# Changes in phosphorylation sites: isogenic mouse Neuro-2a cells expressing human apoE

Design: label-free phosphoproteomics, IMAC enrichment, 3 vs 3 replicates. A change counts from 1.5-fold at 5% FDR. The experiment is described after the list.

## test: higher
Gene,Residue,Accession,Description,Factor,Same direction in
Ybx3,S335,Q9JKB3,Y-box-binding protein 3,50×,2/2
Vasp,S235,P70460,Vasodilator-stimulated phosphoprotein,14×,3/3
Niban1,S595,Q3UW53,Protein Niban 1,14×,3/3
Niban1,S591,Q3UW53,Protein Niban 1,11×,3/3
Acin1,S825,Q9JIX8,Apoptotic chromatin condensation inducer in the nucleus,5.8×,3/3
Fndc3b,S208,Q6NWW9,Fibronectin type III domain-containing protein 3B,4.5×,3/3
Sh3kbp1,S274,Q8R550,SH3 domain-containing kinase-binding protein 1,4.4×,3/3
Socs5,S44 and/or S46,O54928,Suppressor of cytokine signaling 5,4.3×,3/3
Nes,S894,Q6P5H2,Nestin,3.9×,3/3
Slc6a15,S675,Q8BG16,Sodium-dependent neutral amino acid transporter B(0)AT2,3.1×,3/3

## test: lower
Gene name,Residue,Protein id,Protein name,Factor,Same direction in
H1-3,T18,P43277,Histone H1.3,86×,3/3
Znf608,S1452,Q56A10,Zinc finger protein 608,5.8×,3/3
Cast,T479,P51125,Calpastatin,4.7×,3/3
Cast,S219,P51125,Calpastatin,4.2×,3/3
Peg3,S14,Q3URU2,Paternally-expressed gene 3 protein,3.7×,3/3
Lima1,S488,Q9ERG0,LIM domain and actin-binding protein 1,3.3×,3/3
Flna,S1084,Q8BTM8,Filamin-A,2.8×,3/3

The two groups: apoE4 vs apoE3 expression. Neuro-2a is a mouse neuroblastoma cell line. Here it was engineered to express either human apolipoprotein E3 or E4, which differ at a single amino acid. The apoE4 allele is the strongest genetic risk factor for late-onset Alzheimer's disease. Phosphopeptides were enriched from whole-cell digests with iron IMAC and quantified label-free to compare the two lines.

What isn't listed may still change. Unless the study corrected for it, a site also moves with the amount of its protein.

Vasodilator-stimulated phosphoprotein S235 is among the largest increases, and two neighbouring Niban1 sites (S591, S595) also rise. Among the decreases, two calpastatin sites and sites on the actin-binding proteins Lima1 and filamin-A point to cytoskeletal regulation. Site intensities are not corrected for changes in protein level, and the two lines are separately derived, so some differences may reflect the lines themselves rather than the apoE isoform.